Title: Rattus norvegicus Fth1-ps5 (Ferritin) [A0A8I5ZU81]

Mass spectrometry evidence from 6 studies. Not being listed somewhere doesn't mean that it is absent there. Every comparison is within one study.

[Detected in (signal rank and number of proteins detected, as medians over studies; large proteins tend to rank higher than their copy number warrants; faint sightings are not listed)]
  intestinal fluid  #37 of 480 (1 study)
  biotube graft  #670 of 1600 (1 study)
  cardiomyocyte-neuron co-culture  #980 of 2500 (1 study)

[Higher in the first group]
  24 h after oleic acid vs before treatment — lung tissue of rats — 3.1-fold (n=3)

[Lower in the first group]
  angiotumoroid (tumor cells plus microvascular fragments) vs microvascular fragment spheroid — angiotumoroids of primary rat breast tumor cells co-cultured with adipose-derived microvascular fragments in low-attachment culture vs spheroids of rat adipose-derived microvascular fragments grown in low-attachment culture — quantified only in MVF spheroid (n=4)

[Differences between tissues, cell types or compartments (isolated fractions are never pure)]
  defect callus with scaffold vs contralateral bone, non-diabetic rats, 21 days — femoral bone tissue of rats — 2-fold higher (n=4)
  defect callus with scaffold vs contralateral bone, diabetic rats, 21 days — femoral bone tissue of rats — 2-fold higher (n=4)